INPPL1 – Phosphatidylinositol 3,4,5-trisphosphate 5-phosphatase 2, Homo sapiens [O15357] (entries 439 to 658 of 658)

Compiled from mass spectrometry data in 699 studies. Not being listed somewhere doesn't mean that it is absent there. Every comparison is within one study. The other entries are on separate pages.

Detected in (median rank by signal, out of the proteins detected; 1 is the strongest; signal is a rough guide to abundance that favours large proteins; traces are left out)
  KM12C cells: rank 4400 of 6800 (1 study)
  RCC4 cells: rank 4200 of 6300 (1 study)
  exocrine pancreas: rank 4400 of 6700 (1 study)
  CD8+ CAR-T cells: rank 4300 of 6400 (1 study)
  293T cells: rank 4800 of 7600 (1 study)
  293T cells (Homo sapiens with Severe acute respiratory syndrome coronavirus 2): rank 4800 of 7600 (1 study)
  KYSE-270 cells: rank 5000 of 8300 (1 study)
  EBC-1 cells: rank 4800 of 7100 (1 study)
  KM12SM cells: rank 4700 of 6700 (1 study)
  Huh7 cells (Homo sapiens with Severe acute respiratory syndrome coronavirus 2): rank 5200 of 7600 (1 study)
  head and neck squamous cell carcinoma tumor: rank 5900 of 9200 (1 study)

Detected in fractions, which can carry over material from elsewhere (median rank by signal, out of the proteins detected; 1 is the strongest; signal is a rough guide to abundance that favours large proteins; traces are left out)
  MOLM-14 cells, extracellular vesicles: rank 200 of 2800 (1 study)
  fibroblasts, cytosol: rank 580 of 6100 (1 study)
  fibroblasts, cytosol (Homo sapiens with Murine respirovirus): rank 600 of 5900 (1 study)
  RPE1 cells, DNA-protein cross-links: rank 480 of 2200 (1 study)
  MDA-MB-231 cells, sheddome supernatant: rank 480 of 2100 (1 study)
  C91/PL cells, virions (Homo sapiens with Human T-lymphotropic virus 1): rank 490 of 2100 (1 study)
  fibroblasts, organelles (Homo sapiens with Murine respirovirus): rank 980 of 6700 (1 study)
  fibroblasts, organelles: rank 1000 of 6700 (1 study)
  rhabdomyosarcoma cells, membranes: rank 1000 of 4500 (1 study)
  HBEC34-KT cells, culture medium: rank 1300 of 5000 (1 study)
  foreskin fibroblasts, cytoplasm: rank 1600 of 5900 (1 study)
  fibroblasts, nucleus: rank 2000 of 6600 (1 study)
  fibroblasts, nucleus (Homo sapiens with Murine respirovirus): rank 2000 of 6600 (1 study)
  angular gyrus, sarkosyl-insoluble fraction: rank 2100 of 7500 (1 study)

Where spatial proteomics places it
  cytosol: HEK293 cells, SGBS adipocytes, SGBS preadipocytes, iPSC-CMs
  nucleus: Flp-In 293 cells, CFBE41o- cells

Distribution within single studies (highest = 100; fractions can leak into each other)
  pleura cancer cell lines 100, haematopoietic and lymphoid cancer cell lines 78, biliary tract cancer cell lines 73, stomach cancer cell lines 69, down to esophagus cancer cell lines 29
  MCF7 cells 100, HCC1569 cells 90, SK-BR-3 cells 80, HCC1187 cells 77, down to HCC1937 cells 49
  HCC1419 cells 100, MCF7 cells 71, CAL-51 cells 59, MDA-MB-157 cells 51, down to HCC1143 cells 29
  MDA-MB-453 cells 100, MDA-MB-231 cells 83, SUM185PE cells 82, HCC2157 cells 73, down to HCC1937 cells 46
  hepatic stellate cells 100, Kupffer cells 97, liver sinusoidal endothelial cells 53
  ME-1 cells 100, OCI-AML3 cells 89, THP-1 cells 87, Mono-Mac-6 cells 79, down to U-937 cells 16
  A375 cells 100, G-361 cells 89, SK-MEL-1 cells 84, SH-4 cells 78, down to RPMI-7951 cells 37
  COG-LL-394h cells 100, SUP-B15 cells 95, NALL-1 cells 94, REH cells 90, down to Jurkat cells 20
  TT cells 100, COR-L24 cells 50, SU.86.86 cells 25, KYSE-270 cells 8
  RPE1 cells 100, U2OS cells 90, HEK293T cells 52, HCT116 cells 38
  SNU-182 cells 100, SNU-387 cells 97, HLE cells 35, PLC/PRF/5 cells 31, down to Hep3B cells 5
  MCF7 cells 100, SK-MEL-147 cells 69, NCI-H2030 cells 58, K562 cells 53, down to A431 cells 15
  AsPC-1 cells 100, SW1990 cells 85, PANC-1 cells 66, MIA PaCa-2 cells 52, down to Panc 10.05 cells 9
  MCF7 cells 100, U2OS cells 99, GAMG cells 79, HEK293 cells 56, down to Jurkat cells 5
  NCI-H23 cells culture medium 100, NCI-H1437 cells culture medium 98, NCI-H1975 cells culture medium 46
  SK-OV-3 cells 100, KURAMOCHI cells 79, NIH:OVCAR-3 cells 74, OVSAHO cells 61, down to IGROV1 cells 29
  fractions of neural stem cells: cytosol 100, whole 97, nucleus 40
  fractions of HEK293T cells: SEC61b-positive ER membrane vesicles 100, microsomes 47, whole 41

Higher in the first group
  22Rv1 prostate cancer cells vs benign RWPE-1 cells, both in MEM [human 22Rv1 prostate cancer cells vs human RWPE-1 benign prostate epithelial cells]: 1.7-fold (n=3)
  doxycycline-induced EWSR1-FLI1 knockdown vs untreated [human CHLA-10 Ewing sarcoma cells with doxycycline-inducible EWSR1-FLI1 shRNA]: 1.6-fold (n=3)
  96 h after BCR stimulation vs before stimulation [primary chronic lymphocytic leukemia B cells from peripheral blood of patients, cultured ex vivo]: 2.7-fold (n=6)
  conversion into adipocyte-like cells vs non-converted fibroblasts [normal human dermal fibroblasts cultured in vitro]: 8.9-fold (n=6)
  embryoid bodies vs iPSCs [embryoid bodies differentiated from human hi12 iPSCs vs human hi12 induced pluripotent stem cells]: 1.3-fold (n=3)
  embryoid body differentiation vs undifferentiated stem cells [embryoid bodies differentiated from human HS980 embryonic stem cells vs human HS980 embryonic stem cells]: 1.3-fold (n=3)
  gefitinib-resistant HCC827/GR vs parental HCC827 [human HCC827 lung adenocarcinoma cells]: 1.5-fold (n=3)
  COX6B1 knockout vs wild type [human HEK293 cells]: 1.7-fold (n=3)
  ATP5F1B knockout vs wild type [human HEK293 cells]: 1.5-fold (n=3)
  OX40L overexpression vs wild type [human HEK293T cells]: quantified only in OX40L cells (n=4)
  chronic heat stress 39 °C for 4 days vs 37 °C, Hsp90α knockout [human HEK293T cells]: 1.5-fold (n=3)
  chronic heat stress 39 °C for 4 days vs 37 °C, Hsp90β knockout [human HEK293T cells]: 1.5-fold (n=3)
  HNF4A DNA-binding domain deletion vs wild type, at day 9 [hepatic progenitor cells (day 9 of differentiation) derived from human embryonic stem cells]: 1.8-fold (n=4)
  ionizing radiation-induced senescence vs proliferating cells [human hTERT RPE-1 retinal pigment epithelial cells]: 1.8-fold (n=4)
  PMA vs untreated, in SNORD127-inactivated cells [human K562 cells with SNORD127 gene inactivated]: 4.2-fold (n=3)
  PMA vs untreated, in SNORD98-inactivated cells [human K562 cells with SNORD98 gene inactivated]: 2.3-fold (n=4)
  PMA vs untreated, in SNORD91A-inactivated cells [human K562 cells with SNORD91A gene inactivated]: 2.1-fold (n=4)
  differentiation day 2 (48 h) vs proliferating myoblasts (day -1) [immortalized human KM155C25 skeletal muscle satellite cells]: 1.6-fold (n=3)
  differentiation day 3 (72 h) vs proliferating myoblasts (day -1) [immortalized human KM155C25 skeletal muscle satellite cells]: 2.3-fold (n=3)
  differentiation day 4 (96 h) vs proliferating myoblasts (day -1) [immortalized human KM155C25 skeletal muscle satellite cells]: 2.8-fold (n=3)
  hepatocellular carcinoma tumor vs adjacent non-tumor tissue [liver tissue from patients with hepatocellular carcinoma]: 2.6-fold (n=124)
  large cell neuroendocrine carcinoma vs adenocarcinoma [early-stage non-small cell lung cancer tumours]: 1.3-fold (n=10)
  TGF-β1 (10 days) vs untreated [human MCF10A cells]: 1.6-fold (n=2)
  palbociclib (7 days) vs DMSO, in serum-containing medium [human MDA-MB-231 breast cancer cells]: 1.9-fold (n=2)
  palbociclib (7 days) vs DMSO, serum-free medium for the last 24 h [human MDA-MB-231 breast cancer cells]: 1.8-fold (n=3)
  palbociclib (7 days) vs DMSO [serum-free culture medium of human MDA-MB-231 breast cancer cells]: 1.7-fold (n=3)
  PMA (96 h) vs untreated [human MO3.13 oligodendroglial cell line]: 2.8-fold (n=3)
  PMA vs untreated [human MO3.13 oligodendroglial cell line]: 1.8-fold (n=3)
  IGF1 supplementation vs none, day 3 of differentiation [primary human myotubes differentiated in culture from skeletal muscle myoblasts in serum-free medium]: 2.1-fold (n=4)
  IGF1 supplementation vs none, day 5 of differentiation [primary human myotubes differentiated in culture from skeletal muscle myoblasts in serum-free medium]: 1.5-fold (n=4)
  day 10 vs day 1 of differentiation, without IGF1 [primary human myotubes differentiated in culture from skeletal muscle myoblasts in serum-free medium]: 4.5-fold (n=4)
  day 10 vs day 1 of differentiation, with IGF1 [primary human myotubes differentiated in culture from skeletal muscle myoblasts in serum-free medium]: 4.2-fold (n=4)
  PC3 prostate cancer cells vs benign RWPE-1 cells, both in MEM [human PC3 prostate cancer cells vs human RWPE-1 benign prostate epithelial cells]: 2.4-fold (n=3)
  STAU1 knockdown vs control [human RD embryonal rhabdomyosarcoma cells]: 2.1-fold (n=3)
  day 3 vs day 0 of neuronal induction, 2D culture [human ReNcell neural stem cells differentiated into neurons]: 1.6-fold (n=2)
  day 8 vs day 0 of neuronal induction, 2D culture [human ReNcell neural stem cells differentiated into neurons]: 1.9-fold (n=2)
  day 18 vs day 0 of neuronal induction, 2D culture [human ReNcell neural stem cells differentiated into neurons]: 2.1-fold (n=2)
  day 18 vs day 0 of neuronal induction, 3D culture [human ReNcell neural stem cells differentiated into neurons]: 1.4-fold (n=2)
  palbociclib alone (enlarged) vs palbociclib plus Torin1 for 6 days [human RPE1 cells arrested in G1 with palbociclib]: 1.4-fold (n=3)
  retinoic acid (7 days) vs vehicle [human SH-SY5Y neuroblastoma cells]: quantified only in RA 7 d (n=3)
  differentiated vs undifferentiated, wild type [human SH-SY5Y neuroblastoma cells]: 1.8-fold (n=3)
  SW620 vs SW480 cells [human SW620 colorectal adenocarcinoma cells vs human SW480 colorectal adenocarcinoma cells]: 1.4-fold (n=3)
  TA shRNA knockdown vs wild type (10 days) [human WaGa Merkel cell carcinoma cells]: 1.9-fold (n=3)

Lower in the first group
  PeS-9 (4 µM, 4 h) vs DMSO vehicle [human 22Rv1 prostate cancer cells]: 1.6-fold (n=3)
  PeS-9 (4 µM, 48 h) vs DMSO vehicle [human 22Rv1 prostate cancer cells]: 2-fold (n=3)
  CR-1-31-B (10 nM, 36 h) vs DMSO [human A375 melanoma cells]: 1.7-fold (n=4)
  CR-1-31-B (10 nM, 36 h) vs DMSO [BRAF-inhibitor-resistant human A375R melanoma cells selected with PLX4032]: 1.5-fold (n=4)
  EBV infection (2 days) vs uninfected [primary B cells isolated from human peripheral blood and cultured]: 1.3-fold (n=3)
  EBV infection (4 days) vs uninfected [primary B cells isolated from human peripheral blood and cultured]: 1.5-fold (n=3)
  EBV infection (7 days) vs uninfected [primary B cells isolated from human peripheral blood and cultured]: 1.4-fold (n=3)
  EBV infection (14 days) vs uninfected [primary B cells isolated from human peripheral blood and cultured]: 1.3-fold (n=3)
  cortical organoids (IDMA medium) vs undifferentiated iPSCs [10-week cortical organoids differentiated from human induced pluripotent stem cells vs human induced pluripotent stem cells (UCLiOO017-A-1 line)]: 3.4-fold (n=3)
  cortical organoids (BrainPhys medium) vs undifferentiated iPSCs [10-week cortical organoids differentiated from human induced pluripotent stem cells vs human induced pluripotent stem cells (UCLiOO017-A-1 line)]: 2.7-fold (n=3)
  covalent PIN1 inhibitor CL41 vs DMSO [cultured human cells]: 1.3-fold (n=2)
  30 days of differentiation vs undifferentiated stem cells [human neocortex-derived neuroepithelial stem cell cultures]: 1.7-fold (n=3)
  60 days of differentiation vs undifferentiated stem cells [human neocortex-derived neuroepithelial stem cell cultures]: 1.7-fold (n=3)
  90 days of differentiation vs undifferentiated stem cells [human neocortex-derived neuroepithelial stem cell cultures]: 1.6-fold (n=3)
  DAP5 shRNA knockdown vs non-targeting shRNA [human H9 embryonic stem cells grown on Matrigel after passage on mouse feeder fibroblasts]: 2.1-fold (n=4)
  CB039 (24 h) vs DMSO [human HCT-116 colon cancer cells]: 1.8-fold (n=4)
  indisulam (24 h) vs DMSO [human HCT116 cells]: 2.7-fold (n=6)
  miR-34a vs negative control siRNA [human HEK293T cells]: 1.4-fold (n=5)
  cysteine-free medium vs complete medium (24 h) [human HEK293T cells]: 1.7-fold (n=4)
  MG132 vs DMSO in complete medium [human HEK293T cells]: 1.8-fold (n=4)
  MG132 vs DMSO in cysteine-free medium [human HEK293T cells]: 2.1-fold (n=4)
  HCMV infection (72 h) vs mock, in wild-type cells [human HFF-1 foreskin fibroblasts]: 1.5-fold (n=4)
  HCMV infection (72 h) vs mock, in ZAP knockout cells [human HFF-1 foreskin fibroblasts]: 1.7-fold (n=4)
  narciclasine (24 h) vs DMSO [human HMC3 microglial cells]: 1.8-fold (n=3)
  Ngn2-induced neurons (18 days) vs hiPSCs [human hiPSC-derived Ngn2-induced neurons vs human hiPSCs]: 2.4-fold (n=2)
  day 7 of neuronal induction vs undifferentiated iPSCs [human iPSC-derived cells carrying doxycycline-inducible NGN2, cultured feeder-free]: 2.3-fold (n=3)
  day 14 of neuronal induction vs undifferentiated iPSCs [human iPSC-derived cells carrying doxycycline-inducible NGN2, cultured feeder-free]: 2.1-fold (n=3)
  day 7 of neuronal differentiation vs undifferentiated iPSCs [human KOLF2.1J iPSCs differentiated into neurons in culture]: 2.8-fold (n=5)
  day 10 of neuronal differentiation vs undifferentiated iPSCs [human KOLF2.1J iPSCs differentiated into neurons in culture]: 4.5-fold (n=5)
  day 14 of neuronal differentiation vs undifferentiated iPSCs [human KOLF2.1J iPSCs differentiated into neurons in culture]: 4.3-fold (n=5)
  day 21 of neuronal differentiation vs undifferentiated iPSCs [human KOLF2.1J iPSCs differentiated into neurons in culture]: 6.2-fold (n=5)
  day 28 of neuronal differentiation vs undifferentiated iPSCs [human KOLF2.1J iPSCs differentiated into neurons in culture]: 6.8-fold (n=5)
  day 7 of differentiation vs day 0 iPSCs [human Ff-I01 iPSCs differentiated into hepatocyte-like cells in 2D culture]: 1.4-fold (n=3)
  day 11 of differentiation vs day 0 iPSCs [human Ff-I01 iPSCs differentiated into hepatocyte-like cells in 2D culture]: 1.4-fold (n=3)
  day 13 of differentiation vs day 0 iPSCs [human Ff-I01 iPSCs differentiated into hepatocyte-like cells in 2D culture]: 1.4-fold (n=3)
  day 17 of differentiation vs day 0 iPSCs [human Ff-I01 iPSCs differentiated into hepatocyte-like cells in 2D culture]: 2.8-fold (n=2)
  day 21 of differentiation vs day 0 iPSCs [human Ff-I01 iPSCs differentiated into hepatocyte-like cells in 2D culture]: 1.8-fold (n=3)
  ATP6V1E1 knockdown vs non-targeting control [lysosomes isolated by Lyso-IP from human K562 CRISPRi cells (total lysosomal extract)]: 2.4-fold (n=3)
  100 nM crenolanib vs DMSO control [extracellular vesicles secreted by human MOLM-14 acute myeloid leukemia cells]: 2.2-fold (n=3)
  10 nM crenolanib plus 50 nM HPI-1 vs DMSO control [extracellular vesicles secreted by human MOLM-14 acute myeloid leukemia cells]: 2-fold (n=3)
  day 59 duct-like organoids vs day 13 pancreatic progenitors [pancreatic cells differentiated in vitro from human embryonic stem cell line HUES8]: 1.5-fold (n=3)
  long-term zinc treatment vs untreated [human PC-3 prostate cancer cells]: 1.6-fold (n=3)
  H2O2 (60 min) vs untreated [chromatin fraction of human U2OS cells]: 1.5-fold (n=4)

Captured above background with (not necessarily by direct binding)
  AXL-BirA-HA pull-down vs BirA-HA alone, both stimulated with GAS6 [BioID streptavidin pull-downs from human HEK293 cells]: quantified only in AXL bait GAS6 (n=3)
  BirA*-LSD1 pull-down vs BirA*-NLS [streptavidin pull-downs from human HEK293T cells transiently expressing BirA* fusion proteins]: 2.7-fold (n=3)
  TRMT112-BirA* pull-down vs BirA* alone [BioID streptavidin pull-downs from human HEK293T cells]: 2.7-fold (n=5)
  EPHA2-BirA*-FLAG BioID vs YFP-BirA*-FLAG control [streptavidin pull-downs from human HEK293 T-REx cells expressing BirA*-FLAG fusions, induced with tetracycline and treated with biotin]: quantified only in EPHA2 BioID (n=3)
  AS25 monobody pull-down vs HA4 Y87A control monobody pull-down [streptavidin pull-downs with biotinylated monobodies from human K562 cell lysate]: quantified only in AS25 (n=3)
  anti-Migfilin pull-down vs control IgG pull-down [anti-Migfilin or control IgG immunoprecipitates from human KP4 pancreatic cancer cells]: quantified only in Migfilin IP (n=3)
  AXL-BirA-HA pull-down vs BirA-HA alone, both stimulated with GAS6 [BioID streptavidin pull-downs from human LN229 glioblastoma cells]: quantified only in AXL bait GAS6 (n=3)
  BirA-TAZ pull-down vs BirA empty [streptavidin BioID pull-downs from human LX-2 hepatic stellate cells]: quantified only in BirA-TAZ (n=3)
  BirA-KINDLIN3 vs wild type, both with biotin [streptavidin pull-downs from human NB4 promyelocytic leukemia cells differentiated with ATRA for 7 days]: 5-fold (n=3)
  MCL1 pull-down vs control IgG, in control siRNA cells [immunoprecipitates from human U2OS cells]: quantified only in MCL1 IP, control siRNA (n=3)
  MCL1 pull-down vs control IgG, in HUWE1 siRNA cells [immunoprecipitates from human U2OS cells]: quantified only in MCL1 IP, HUWE1 knockdown (n=3)

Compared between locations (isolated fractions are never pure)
  nucleus vs cytosol, resting cells [Homo sapiens CD4+ T cells]: 3.2-fold lower (n=3)
  membrane/organelle fraction vs cytosol, resting cells [Homo sapiens CD4+ T cells]: 2.2-fold lower (n=3)
  fibroblasts vs iPSCs [Homo sapiens]: 1.7-fold higher (n=3)
  foreskin fibroblasts vs H9 embryonic stem cells [Homo sapiens]: 1.6-fold higher (n=3)
  foreskin fibroblasts vs HS980 embryonic stem cells [Homo sapiens]: 1.7-fold higher (n=3)
  HCT116 vs HCT15 cells, both with BSA vehicle [Homo sapiens]: 1.6-fold lower (n=6)
  microsomes vs cell lysate [human HEK293T cells expressing cleavable epitope-tagged REEP5]: 1.4-fold lower (n=3)
  hepatic stellate cells vs hepatocytes [Homo sapiens]: quantified only in Stellate cells (n=3)
  HepG2 cells vs PH5CH hepatocytes [Homo sapiens]: 1.7-fold lower (n=3)
  HT-29 cells vs iPSCs [Homo sapiens]: 1.4-fold lower (n=3)
  KURAMOCHI vs CAOV3 cells [Homo sapiens]: 1.7-fold higher (n=6)
  nucleus vs whole cell input [human neural stem cells]: 2.3-fold lower (n=4)
  nucleus vs cytosol [human neural stem cells]: 2.5-fold lower (n=4)
  fibroblast-like synoviocytes vs mesenchymal stromal cells [Homo sapiens]: 1.7-fold lower (n=5)

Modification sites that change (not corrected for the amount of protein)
  K331 ubiquitination (GlyGly on lysine) (O15357): 3-IB-PP1 (5 min) vs DMSO [human TMD8 B-cell lymphoma cells expressing analog-sensitive CSK-T266G]: 3.6-fold higher (n=3)
  K331 ubiquitination (GlyGly on lysine) (O15357): 3-IB-PP1 (15 min) vs DMSO [human TMD8 B-cell lymphoma cells expressing analog-sensitive CSK-T266G]: 2.8-fold higher (n=3)
  S1003 phosphorylation (O15357): 10% serum (10 min) vs untreated [human cardiac myocytes (HCM) in culture]: 1.8-fold higher (n=4)
  S1003 phosphorylation (O15357): vvDD-IL2 vaccinia virus infection vs mock [human PANC-1 pancreatic carcinoma cells]: 1.4-fold lower (n=4)
  S1003 phosphorylation (O15357): SCF (8 min) vs untreated [human skin-derived mast cells cultured from skin]: 3.5-fold higher (n=3)
  S1003 phosphorylation (O15357): SCF (30 min) vs untreated [human skin-derived mast cells cultured from skin]: 5.1-fold higher (n=3)
  S1003 phosphorylation (O15357): SCF (8 min) vs untreated [human skin-derived mast cells cultured from foreskin tissue]: 3.5-fold higher (n=3)
  S1003 phosphorylation (O15357): SCF (30 min) vs untreated [human skin-derived mast cells cultured from foreskin tissue]: 5.1-fold higher (n=3)
  S1131 phosphorylation (O15357): 10% serum (10 min) vs untreated [human BT-474 cells]: 2.2-fold lower (n=4)
  S1167 phosphorylation (O15357): 30 min anti-IgM stimulation vs unstimulated, both with DMSO solvent [human BL-2 Burkitt lymphoma cells]: 1.4-fold higher (n=2)
  S1167 phosphorylation (O15357): 10% serum (10 min) vs untreated [human DLD-1 cells]: 2.8-fold higher (n=4)
  S1176 phosphorylation (O15357): 10% serum (10 min) vs untreated [human DLD-1 cells]: 3-fold higher (n=4)
  S1176 phosphorylation (O15357): 10% serum (10 min) vs untreated [human HepG2 cells]: 3.8-fold higher (n=4)
  S1176 phosphorylation (O15357): 10% serum (10 min) vs untreated [human ML-1 cells]: 3.9-fold higher (n=4)
  S1194 phosphorylation (O15357): 30 min anti-IgM stimulation vs unstimulated, both with DMSO solvent [human BL-2 Burkitt lymphoma cells]: 1.7-fold higher (n=2)
  S1194 phosphorylation (O15357): 10% serum (10 min) vs untreated [human DLD-1 cells]: 5-fold higher (n=4)
  S1194 phosphorylation (O15357): 10% serum (10 min) vs untreated [human HepG2 cells]: 6.2-fold higher (n=4)
  S1194 phosphorylation (O15357): 10% serum (10 min) vs untreated [human ML-1 cells]: 1.9-fold higher (n=4)
  S132 phosphorylation (O15357): 2 µM rosiglitazone vs solvent control [differentiated human SGBS adipocytes at day 12]: 13-fold higher (n=4)
  S132 phosphorylation (O15357): SCF (8 min) vs untreated [human skin-derived mast cells cultured from skin]: 1.7-fold higher (n=3)
  S132 phosphorylation (O15357): SCF (8 min) vs untreated [human skin-derived mast cells cultured from foreskin tissue]: 1.7-fold higher (n=3)
  S227 phosphorylation (O15357): 30 min anti-IgM stimulation vs unstimulated, both with DMSO solvent [human BL-2 Burkitt lymphoma cells]: 3.1-fold higher (n=2)
  S241 phosphorylation (O15357): 10% serum (10 min) vs untreated [human cardiac myocytes (HCM) in culture]: 1.5-fold lower (n=4)
  S300 phosphorylation (O15357): 30 min anti-IgM stimulation vs unstimulated, both with DMSO solvent [human BL-2 Burkitt lymphoma cells]: 2.3-fold higher (n=2)
  S397 phosphorylation (O15357): 30 min anti-IgM stimulation vs unstimulated, both with DMSO solvent [human BL-2 Burkitt lymphoma cells]: 2.5-fold higher (n=2)
  S909 phosphorylation (O15357): 30 min anti-IgM stimulation vs unstimulated, both with DMSO solvent [human BL-2 Burkitt lymphoma cells]: 3.7-fold higher (n=2)
  S916 phosphorylation (O15357): 30 min anti-IgM stimulation vs unstimulated, both with DMSO solvent [human BL-2 Burkitt lymphoma cells]: 2.8-fold higher (n=2)
  T306 phosphorylation (O15357): 30 min anti-IgM stimulation vs unstimulated, both with DMSO solvent [human BL-2 Burkitt lymphoma cells]: 4.6-fold higher (n=2)
  T958 phosphorylation (O15357): 30 min anti-IgM stimulation vs unstimulated, both with DMSO solvent [human BL-2 Burkitt lymphoma cells]: 3-fold higher (n=2)
  T958 phosphorylation (O15357): bFGF (50 ng/ml, 5 min) vs PBS, both with DMSO pretreatment [human D425 medulloblastoma cells]: 1.9-fold higher (n=3)
  T958 phosphorylation (O15357): bFGF (50 ng/ml, 5 min) vs PBS, both with Prostetin pretreatment [human D425 medulloblastoma cells]: 1.8-fold higher (n=3)
  Y1135 phosphorylation (O15357): 30 min anti-IgM stimulation vs unstimulated, both with DMSO solvent [human BL-2 Burkitt lymphoma cells]: 2-fold higher (n=2)
  Y1135 tyrosine phosphorylation (O15357): CSK inhibitor (120 min) vs DMSO [human HBL1 B-cell lymphoma cells]: 1.6-fold lower (n=3)
  Y1135 phosphorylation (O15357): 10% serum (10 min) vs untreated [human ML-1 cells]: 2.6-fold higher (n=4)
  Y1162 phosphorylation (O15357): 30 min anti-IgM stimulation vs unstimulated, both with DMSO solvent [human BL-2 Burkitt lymphoma cells]: 1.5-fold higher (n=2)
  Y1162 phosphorylation (O15357): regorafenib, selumetinib, vemurafenib and GDC-0994 combination vs vehicle [human SW620 colorectal carcinoma cells]: 2.7-fold lower (n=2)
  Y1162 tyrosine phosphorylation (O15357): 3-IB-PP1 (15 min) vs DMSO [human TMD8 B-cell lymphoma cells expressing analog-sensitive CSK-T266G]: 1.9-fold higher (n=2)
  Y190 phosphorylation (O15357): imatinib vs untreated in K562 [human K562 chronic myeloid leukemia cells and their imatinib-resistant derivative ImR]: 1.9-fold lower (n=4)
  Y671 phosphorylation (O15357): 30 min anti-IgM stimulation vs unstimulated, both with DMSO solvent [human BL-2 Burkitt lymphoma cells]: 3.2-fold higher (n=2)
  Y671 phosphorylation (O15357): imatinib vs untreated in K562 [human K562 chronic myeloid leukemia cells and their imatinib-resistant derivative ImR]: 3-fold lower (n=4)
  Y831 phosphorylation (O15357): imatinib vs untreated in K562 [human K562 chronic myeloid leukemia cells and their imatinib-resistant derivative ImR]: 2-fold lower (n=4)
  Y886 phosphorylation (O15357): 30 min anti-IgM stimulation vs unstimulated, both with DMSO solvent [human BL-2 Burkitt lymphoma cells]: 3.3-fold higher (n=2)
  Y886 phosphotyrosine (O15357): CRP-XL (10 µg/ml, 5 min) vs resting [washed blood platelets from healthy adult volunteers]: 2-fold higher (n=5)
  Y886 phosphorylation (O15357): 10% serum (10 min) vs untreated [human DLD-1 cells]: 2.5-fold higher (n=4)
  Y886 tyrosine phosphorylation (O15357): CSK inhibitor (15 min) vs DMSO [human DOHH2 B-cell lymphoma cells]: 1.8-fold higher (n=3)
  Y886 phosphorylation (O15357): 10% serum (10 min) vs untreated [human HepG2 cells]: 14-fold higher (n=4)
  Y886 phosphorylation (O15357): imatinib-resistant ImR vs parental K562, both drug-free [human K562 chronic myeloid leukemia cells and their imatinib-resistant derivative ImR]: 2.1-fold lower (n=4)
  Y886 phosphorylation (O15357): imatinib vs untreated in K562 [human K562 chronic myeloid leukemia cells and their imatinib-resistant derivative ImR]: 3.4-fold lower (n=4)
  Y886 phosphotyrosine (pY-IP enriched phosphorylation) (O15357): 10000 nM midostaurin vs vehicle [human MV4-11 leukemia cells]: 6-fold lower (n=2)
  Y886 tyrosine phosphorylation (O15357): CSK inhibitor (120 min) vs DMSO [human TMD8 B-cell lymphoma cells]: 2.3-fold lower (n=3)
  Y986 phosphotyrosine (O15357): CRP-XL (10 µg/ml, 5 min) vs resting [washed blood platelets from healthy adult volunteers]: 1.9-fold higher (n=5)
  Y986 phosphorylation (O15357): 10% serum (10 min) vs untreated [human BT-474 cells]: 1.7-fold higher (n=4)
  Y986 phosphorylation (O15357): 10% serum (10 min) vs untreated [human cardiac myocytes (HCM) in culture]: 1.7-fold lower (n=4)
  Y986 tyrosine phosphorylation (O15357): CSK inhibitor (15 min) vs DMSO [human DOHH2 B-cell lymphoma cells]: 8.5-fold higher (n=3)
  Y986 tyrosine phosphorylation (O15357): CSK inhibitor (120 min) vs DMSO [human DOHH2 B-cell lymphoma cells]: 5.3-fold higher (n=3)
  Y986 phosphorylation (O15357): 10% serum (10 min) vs untreated [human HaCaT cells]: 2.7-fold higher (n=4)
  Y986 tyrosine phosphorylation (O15357): CSK inhibitor (15 min) vs DMSO [human HBL1 B-cell lymphoma cells]: 2-fold higher (n=3)
  Y986 tyrosine phosphorylation (O15357): CSK inhibitor (120 min) vs DMSO [human HBL1 B-cell lymphoma cells]: 1.9-fold higher (n=3)
  Y986 phosphorylation (O15357): 10% serum (10 min) vs untreated [human HepG2 cells]: 50-fold higher (n=4)
  Y986 phosphotyrosine (pY-IP enriched phosphorylation) (O15357): 10000 nM midostaurin vs vehicle [human MV4-11 leukemia cells]: 13-fold lower (n=2)
  Y986 phosphorylation (O15357): SCF (8 min) vs untreated [human skin-derived mast cells cultured from skin]: quantified only in SCF 8 min (n=3)
  Y986 tyrosine phosphorylation (O15357): CSK inhibitor (15 min) vs DMSO [human TMD8 B-cell lymphoma cells]: 3-fold higher (n=3)
  Y987 phosphorylation (O15357): 10% serum (10 min) vs untreated [human HepG2 cells]: 5.7-fold lower (n=4)